## CCAR1 – Cell division cycle and apoptosis regulator 1 in Chlorocebus sabaeus

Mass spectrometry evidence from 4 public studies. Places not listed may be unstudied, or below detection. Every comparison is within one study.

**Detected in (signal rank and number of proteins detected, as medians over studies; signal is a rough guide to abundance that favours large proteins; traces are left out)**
- Vero E6 cells (Chlorocebus sabaeus with Severe acute respiratory syndrome coronavirus 2) | #960 of 4400 (3 studies, 570 to 1500)
- Vero E6 cells | #1100 of 5100 (2 studies, 480 to 1700)
- COS-7 cells | #1600 of 7900 (1 study)